**Pseudomonas putida hemY – HemY protein**

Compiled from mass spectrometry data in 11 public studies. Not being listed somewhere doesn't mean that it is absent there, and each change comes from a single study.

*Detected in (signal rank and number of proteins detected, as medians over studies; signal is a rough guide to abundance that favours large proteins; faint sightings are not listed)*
- cultured cells	no. 400 of 1900 (10 studies, middle half 320 to 430)

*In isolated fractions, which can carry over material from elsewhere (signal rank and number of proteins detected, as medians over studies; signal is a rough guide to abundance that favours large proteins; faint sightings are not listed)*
- cultured cells, membranes	no. 290 of 2400 (1 study)

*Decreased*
- acetate-evolved clone vs parental strain, both grown in 100 mM acetate, in genome-reduced Pseudomonas putida KT2440 SEM1.4 cells grown on acetate minimal medium: 1.5× (n=4)